## EXOC3 Exocyst complex component 3 in Chlorocebus sabaeus

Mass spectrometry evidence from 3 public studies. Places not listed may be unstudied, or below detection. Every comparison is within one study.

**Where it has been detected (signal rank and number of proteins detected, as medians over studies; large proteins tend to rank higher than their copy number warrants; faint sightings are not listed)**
- Vero E6 cells  rank 2200 of 6100 (1 study)
- Vero E6 cells (Chlorocebus sabaeus with Severe acute respiratory syndrome coronavirus 2)  rank 2400 of 5300 (2 studies, 2000 to 2800)
- COS-7 cells  rank 3500 of 7900 (1 study)